# At1g16080 – Nuclear protein in Arabidopsis thaliana [Q9S9M7]

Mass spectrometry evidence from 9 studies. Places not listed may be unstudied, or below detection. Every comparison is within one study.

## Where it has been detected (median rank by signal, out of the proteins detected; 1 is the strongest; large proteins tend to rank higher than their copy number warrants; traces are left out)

• leaf | #530 of 1700 (6 studies, 160 to 620)
• seed | #3200 of 7800 (1 study)

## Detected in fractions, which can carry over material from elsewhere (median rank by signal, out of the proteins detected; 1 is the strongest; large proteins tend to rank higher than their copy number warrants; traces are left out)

• leaf, ammonium sulfate fraction | #300 of 1300 (1 study)

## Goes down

• lincomycin vs untreated, in Col-0 — 6-day-old Arabidopsis thaliana Col-0 seedlings — 4.3-fold (n=3)
• lincomycin vs untreated, in gun1-102 mutant — 6-day-old Arabidopsis thaliana gun1-102 mutant seedlings — 5.6-fold (n=3)
• var1-1 mutant vs wild type, under cold stress at 12 °C — whole Arabidopsis thaliana plants — 5.5-fold (n=3)